PRXL2A Peroxiredoxin-like 2A, Sus scrofa

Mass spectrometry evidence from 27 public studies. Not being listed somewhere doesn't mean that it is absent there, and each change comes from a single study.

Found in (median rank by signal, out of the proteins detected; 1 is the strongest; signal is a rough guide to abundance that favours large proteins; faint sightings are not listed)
- pancreatic ductal organoids	no. 180 of 8300 (1 study)
- oocytes	no. 97 of 1700 (1 study)
- endometrium	no. 270 of 5100 (1 study)
- lung	no. 340 of 4600 (1 study)
- glomerulus	no. 270 of 1400 (1 study)
- proximal colon	no. 490 of 3500 (1 study)
- pancreas	no. 690 of 6500 (2 studies, 360 to 1000)
- breast	no. 420 of 2200 (1 study)
- caudate nucleus	no. 760 of 5100 (1 study)
- kidney	no. 630 of 3300 (1 study)
- lung	no. 720 of 4200 (2 studies, 290 to 1100)
- pituitary gland	no. 950 of 6400 (1 study)
- small intestine submucosa	no. 470 of 1300 (1 study)
- lung lower lobe	no. 750 of 3200 (1 study)
- lung upper lobe	no. 740 of 2900 (1 study)
- cecum	no. 870 of 3500 (1 study)
- blood plasma	no. 530 of 1000 (1 study)
- heart	no. 890 of 2400 (1 study)
- cerebral cortex	no. 1300 of 4600 (1 study)
- liver	no. 1300 of 3700 (2 studies, 930 to 1600)
- vocal fold	no. 840 of 1600 (1 study)
- distal colon	no. 1300 of 3200 (1 study)
- jejunum	no. 1300 of 3500 (1 study)
- stomach pylorus	no. 1200 of 3000 (1 study)
- anterior pituitary cells	no. 1800 of 6400 (1 study)
- longissimus dorsi muscle	no. 1700 of 5100 (1 study)
- duodenum	no. 1400 of 3500 (1 study)
- jejunum	no. 920 of 1300 (1 study)
- airway leukocytes	no. 1400 of 2400 (1 study)
- fermented sausage (Sus scrofa with Lactococcus lactis)	no. 1200 of 1900 (1 study)
- skeletal muscle	no. 1700 of 3000 (1 study)
- artery	no. 1400 of 2100 (1 study)
- stomach fundus	no. 1500 of 2400 (1 study)
- ileum	no. 2200 of 3300 (1 study)

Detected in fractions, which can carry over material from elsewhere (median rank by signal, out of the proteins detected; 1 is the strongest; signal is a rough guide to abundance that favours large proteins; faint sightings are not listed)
- liver, microsomes	no. 230 of 1800 (1 study)
- gastric parietal cells, stimulation-associated vesicles	no. 420 of 2400 (1 study)
- gastric parietal cells, tubulovesicles	no. 420 of 2400 (1 study)

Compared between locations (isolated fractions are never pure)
- gastrointestinal mucus of adult pig; jejunum vs proximal colon: 1.4x lower (n=3)